Gch1 (GTP cyclohydrolase 1), Mus musculus

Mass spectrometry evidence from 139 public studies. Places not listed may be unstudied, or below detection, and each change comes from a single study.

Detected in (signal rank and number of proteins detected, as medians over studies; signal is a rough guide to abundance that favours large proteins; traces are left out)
- NSC-34 cells  #1300 of 6300 (1 study)
- MIN6 cells  #1900 of 8300 (1 study)
- pancreatic islets  #1700 of 5900 (5 studies, 540 to 2400)
- Neuro-2a cells  #1900 of 7200 (2 studies, 1000 to 2800)
- reticulocytes  #1000 of 1900 (1 study)
- liver sinusoidal endothelial cells  #2000 of 6500 (1 study)
- liver  #1800 of 5100 (71 studies, middle half 1500 to 2200)
- mast cells  #2200 of 6600 (1 study)
- Hepa 1-6 cells  #1900 of 4500 (1 study)
- primary hepatocytes  #2100 of 4900 (2 studies, 1300 to 2900)
- bone marrow  #2400 of 6200 (3 studies, 1700 to 3500)
- hepatocytes  #2300 of 5300 (4 studies, 1800 to 3000)
- 8-cell embryo  #2100 of 3900 (2 studies, 1400 to 2800)
- spleen  #3100 of 7900 (6 studies, 2300 to 5500)
- bone marrow-derived dendritic cells (Mus musculus with Murine coronavirus)  #1800 of 2600 (1 study)
- late 2-cell embryo  #2700 of 5200 (2 studies, 2400 to 2900)
- T-cell blasts  #2400 of 4100 (1 study)
- MII oocytes  #2800 of 5200 (2 studies, 2600 to 2900)
- morula  #2600 of 4300 (2 studies, 2100 to 3100)
- late 1-cell embryo  #2900 of 5200 (2 studies, 2400 to 3300)
- blastocyst  #3100 of 5100 (2 studies, 2800 to 3300)
- pancreas  #3700 of 7400 (2 studies, 2500 to 4900)
- neuroblastoma tumor  #4100 of 8200 (2 studies, 2900 to 5300)
- spinal cord macrophages  #4200 of 8400 (1 study)
- N9 microglia  #3700 of 6300 (1 study)
- forearm bone  #3700 of 6400 (1 study)
- bone marrow-derived macrophages  #3900 of 6400 (4 studies, 2300 to 4300)
- kidney  #5000 of 11000 (1 study)
- nucleus accumbens  #3600 of 5400 (1 study)
- jejunum  #4400 of 7600 (2 studies, 2600 to 6200)
- colon  #5200 of 8700 (2 studies, 4400 to 6000)
- striatum  #4900 of 7800 (3 studies, 3500 to 5600)

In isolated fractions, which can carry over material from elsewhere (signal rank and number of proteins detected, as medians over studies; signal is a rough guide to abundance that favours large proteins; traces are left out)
- liver, cytoplasm  #1600 of 6600 (1 study)
- liver, nuclear extract  #1900 of 6500 (1 study)

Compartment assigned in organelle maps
- cytoplasm  liver

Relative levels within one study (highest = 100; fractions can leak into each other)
- liver 100, brain 25, kidney 13
- liver 100, brain 17, kidney 16
- spleen 100, bone marrow 96, liver 54, small intestine 38, down to brain 19

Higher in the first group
- splenic follicular B cells from mice, sorted and activated in culture with anti-IgM and IL-4 for 24 h; Myc knockout vs control: 1.7× (n=3)
- primary B cells from mouse lymph nodes; MYCi361 vs untreated, both activated: 2.2× (n=3)
- primary B cells from mouse lymph nodes; activated vs naive: quantified only in Activated control (n=3)
- splenic CD23+ B cells from mice, purified and stimulated in vitro; TLR9 ligand added vs none, in wild-type B cells stimulated with anti-IgM and anti-CD40: 4.6× (n=4)
- splenic CD23+ B cells from mice, purified and stimulated in vitro; TLR9 ligand added vs none, in Rock1 knockout B cells stimulated with anti-IgM and anti-CD40: 3.8× (n=4)
- B cells purified from lymph nodes of adult C57BL/6 mice; anti-IgM + anti-CD40 + IL-4 (40 h) vs naive: quantified only in IgM + CD40 + IL-4 (n=3)
- cytoplasmic fraction of bone marrow cells from INR leukemic mice co-cultured with bone marrow endothelial cells; Compound 27 Elovl1 inhibitor (5 days) vs vehicle: 2.7× (n=3)
- membrane fraction of bone marrow cells from INR leukemic mice co-cultured with bone marrow endothelial cells; Compound 27 Elovl1 inhibitor (7 days) vs vehicle: 2× (n=3)
- bone marrow-derived macrophages differentiated in vitro with M-CSF from C57BL/6J mice; LPS (10 ng/ml, 24 h) vs untreated: 14× (n=4)
- primary CD4+ T cells from mice transduced with an empty vector; CD3/CD28 activation for 24 h vs non-stimulated, empty vector: quantified only in Control 24 h (n=4)
- primary CD4+ T cells from mice transduced with an empty vector; CD3/CD28 activation for 48 h vs non-stimulated, empty vector: quantified only in Control 48 h (n=4)
- EpCAM+ colonic epithelial cells sorted from distal colon of C57BL/6 mice; wild-type C. rodentium-attached cells (6 dpi) vs uninfected: 1.4× (n=3)
- cytotoxic CD8+ T cells (CTL) generated in culture from P14 TCR-transgenic mouse lymphocytes; TCR restimulation (4 h) vs unstimulated: quantified only in TCR 4 h (n=3)
- duodenum of adult MCPT5Cre x ST2f/f mast cell ST2 conditional knockout mice; Hpb infection (day 14) vs naive, in mast cell ST2 cKO mice: 3.6× (n=4)
- mouse EPP2 pancreatic cancer cells with doxycycline-induced Cas9; Elp3 knockout vs control, both DMSO: 2.3× (n=5)
- mouse EPP2 pancreatic cancer cells with doxycycline-induced Cas9; Elp3 knockout vs control, both with 50 nM rapamycin: 2.2× (n=5)
- mouse EPP2 pancreatic cancer cells with doxycycline-induced Cas9; 50 nM rapamycin (40 h) vs DMSO in Ctu1 knockout cells: 1.6× (n=5)
- mouse EPP2 pancreatic cancer cells with doxycycline-induced Cas9; 50 nM rapamycin (40 h) vs DMSO in Elp3 knockout cells: 1.5× (n=5)
- mouse Hepa1-6 hepatoma cells; 6-AN/Cys@ZIF-8 (24 h) vs untreated: 2.5× (n=4)
- immortalized adult-derived mouse microglial (IMG) cells; LPS (24 h) vs untreated, in wild type cells: quantified only in WT LPS (n=3)
- immortalized adult-derived mouse microglial (IMG) cells; LPS (24 h) vs untreated, in Kdm5b knockout cells: quantified only in KO LPS (n=3)
- intestinal epithelial cells isolated from the colon of mice; wild-type Citrobacter rodentium infection vs uninfected: 1.6× (n=2)
- J774.2 mouse macrophage cells; Mycobacterium tuberculosis infection (MOI 5, 24 h) vs uninfected: 4× (n=3)
- livers of 5-week-old HyD-LIR flox/flox mice; hepatocyte-specific HyD-LIR-Venus expression (Alb-Cre) vs HyD-LIR flox/flox control without Cre: 1.6×
- liver of C57BL/6J mice; 4 weeks vs 1 week of age: 2.6× (n=10)
- livers of adult female mice after 24 h fasting; hepatocyte Tsc1 knockout with RagA GTP vs wild type: 1.4× (n=4)
- liver of male C57BL/6J mice; cold (5 °C) vs thermoneutral (30 °C), 3 weeks: 2.2× (n=8)
- liver of mice; partial hepatectomy vs control: 1.7× (n=7)
- quiescent primary lung fibroblasts from mice, grown to confluence in culture; 450 mOsm/l medium vs 350 mOsm/l control, both at 37 °C: 1.4× (n=2)
- mouse macrophages in culture; Neisseria OMVs (50 µg/mL, 24 h) vs PBS: 7.1× (n=3)
- macrophages differentiated in culture from mouse Hoxb8 progenitors with M-CSF; LPS (100 ng/ml, 24 h) vs untrained: 8.4× (n=4)
- macrophages differentiated in culture from mouse Hoxb8 progenitors with M-CSF; poly(I:C) (10 µg/ml, 24 h) vs untrained: 12× (n=4)
- mouse MH22a hepatoma cells; tirapazamine-resistant subline (kept in 5 µM tirapazamine) vs parental line: 1.7× (n=3)
- pancreas of mice; cerulein-induced acute pancreatitis vs sham: 2.2× (n=6)
- mouse RAW264.7 macrophage cell line; IFN-γ and LPS (24 h) vs untreated: 18× (n=3, technical repeats)
- sorted blood reticulocytes of mice; Maea conditional knockout vs wild type: 1.6× (n=3)
- sorted blood reticulocytes of mice; Ube2h conditional knockout vs wild type: 2.1× (n=3)
- sorted blood reticulocytes of mice; Ypel5 conditional knockout vs wild type: 1.6× (n=3)
- sorted blood reticulocytes of mice; Ube2h conditional knockout (Vav1-Cre) vs wild type: 2.4× (n=3)
- sorted blood reticulocytes of mice; Maea conditional knockout (Vav1-Cre) vs wild type: 2.4× (n=2)

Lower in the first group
- tibial bone marrow of adult male C57BL/6JCrl mice; adenine-induced chronic kidney disease vs control diet, both vehicle-treated: 1.7× (n=5)
- bone marrow-derived macrophages differentiated in vitro with M-CSF from C57BL/6J mice; LPS plus dexamethasone vs LPS alone (24 h): 2.4× (n=4)
- mouse C3H10T1/2 cells; Acly shRNA knockdown vs control: 2.5× (n=3)
- immortalized adult-derived mouse microglial (IMG) cells; Kdm5b knockout pool vs wild type, both with LPS for 24 h: 1.5× (n=3)
- liver of C57BL/6N-background mice; Apc/Smad4 intestinal cancer cachexia vs wild-type littermates, females: 1.5× (n=2)
- liver of C57BL/6N-background mice; Apc/Smad4 intestinal cancer cachexia vs wild-type littermates, males: 1.4× (n=2)
- liver of male C57BL/6 mice; CCl4 vs olive oil control: 1.4× (n=3)
- liver of mice; HPRT1 DsiRNA lipid nanoparticles vs no lipid nanoparticles, wild type: 1.7× (n=3)
- liver of mice; advanced NASH (fibrotic) vs normal: 1.5× (n=8)
- liver of mice; liver-specific Lonp1 knockout vs wild type: 2.2× (n=3)
- back skin of adult mice; cligosiban vs vehicle gel, both with imiquimod: 1.6× (n=6)
- spleen of C57BL/6J mice; 8 weeks vs 4 weeks of age: 1.8× (n=10)

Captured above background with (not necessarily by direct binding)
- streptavidin pull-downs of TurboID-biotinylated proteins from hippocampus-cortex of adult C57BL/6J mice expressing TurboID in neurons after 5 days of biotin in drinking water; BIN1 isoform 1-TurboID vs cytosolic TurboID proximity labeling: 2× (n=9)
- anti-HA lysosome immunoprecipitates from mouse Neuro-2a neuroblastoma cells; TMEM192-3xHA anti-HA LysoIP vs untagged background, cells without human APOE: 12× (n=3)
- anti-HA lysosome immunoprecipitates from mouse Neuro-2a neuroblastoma cells; TMEM192-3xHA anti-HA LysoIP vs untagged background, cells expressing human APOE3: 20× (n=3)
- streptavidin pull-downs of APEX2-biotinylated proteins from the striatum of adult mice with Anxa1-Cre-targeted dopamine axons; Anxa1-Cre APEX2 pull-down vs Cre-negative control, Lrrk2 G2019S vehicle: quantified only in G2019S vehicle (n=3)

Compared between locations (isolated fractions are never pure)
- Mus musculus nuclear extract; kidney vs liver, ZT4: quantified only in Liver ZT4 (n=3)
- Mus musculus nuclear extract; kidney vs liver, ZT7: quantified only in Liver ZT7 (n=3)
- Mus musculus nuclear extract; kidney vs liver, ZT10: quantified only in Liver ZT10 (n=3)
- Mus musculus; liver vs brain: 4× higher (n=2)
- Mus musculus; liver vs brain: 5.7× higher (n=2)
- Mus musculus nuclear extract; lung vs liver, ZT7: 16× lower (n=3)
- Mus musculus T-cell blasts; TIS vs parental cell lysate: 2.4× higher (n=3)
- Mus musculus T-cell blasts; TIS vs parental cell lysate: 2.6× higher (n=3)
- Mus musculus T-cell blasts; CD8+ vs CD4+ T-cell blast lysate: 2× higher (n=3)

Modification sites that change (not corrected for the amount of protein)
- S24 phosphorylation (Q05915): mouse Ba/F3 pro-B cells expressing JAK2; JAK2 V617F vs wild-type JAK2, both untreated: 1.7× lower (n=4)
- S24 phosphorylation (Q05915): mouse Ba/F3 pro-B cells expressing JAK2; EPO vs untreated, wild-type JAK2: 2.4× higher (n=4)
- S24 phosphorylation (Q05915): mouse Ba/F3 pro-B cells expressing JAK2; ruxolitinib and EPO vs EPO alone, wild-type JAK2: 3× lower (n=4)
- S24 phosphorylation (Q05915): mouse Ba/F3 pro-B cells expressing JAK2 V617F; Ybx1 shRNA knockdown vs non-targeting shRNA: 1.6× lower (n=4)
- S24 phosphorylation (Q05915): mouse Ba/F3 cells expressing FLT3-ITD with the insertion in the juxtamembrane domain; quizartinib (24 h) vs untreated: 2.6× lower (n=4)
- S24 phosphorylation (Q05915): quiescent primary lung fibroblasts from mice, grown to confluence in culture; 450 mOsm/l medium vs 350 mOsm/l control, both at 37 °C: 1.4× higher (n=2)
- S24 phosphorylation (Q05915): quiescent primary lung fibroblasts from mice, grown to confluence in culture; 32 °C vs 37 °C, both in 350 mOsm/l medium: 1.8× higher (n=2)
- S24 phosphorylation (Q05915): mouse NMuMG mammary epithelial cells stably expressing the indicated construct; Fgfr2 lacking exon 18 fused to Bicc1 vs full-length Fgfr2 fused to Bicc1: 2.5× higher (n=3)
- S51 phosphorylation (Q05915): mouse Ba/F3 pro-B cells expressing JAK2; EPO vs untreated, wild-type JAK2: quantified only in WT EPO (n=4)
- S51 phosphorylation (Q05915): mouse Ba/F3 pro-B cells expressing JAK2; ruxolitinib and EPO vs EPO alone, wild-type JAK2: quantified only in WT EPO (n=4)
- S51 phosphorylation (Q05915): mouse Ba/F3 pro-B cells expressing JAK2 V617F; Ybx1 shRNA knockdown vs non-targeting shRNA: 3× lower (n=4)
- S51 phosphorylation (Q05915): cortex of 4-6 week-old mice; TrkC D240A;D242A knock-in vs wild type: 1.4× lower (n=4)
- S51 phosphorylation (Q05915): quiescent primary lung fibroblasts from mice, grown to confluence in culture; 450 mOsm/l medium vs 350 mOsm/l control, both at 37 °C: 1.5× higher (n=2)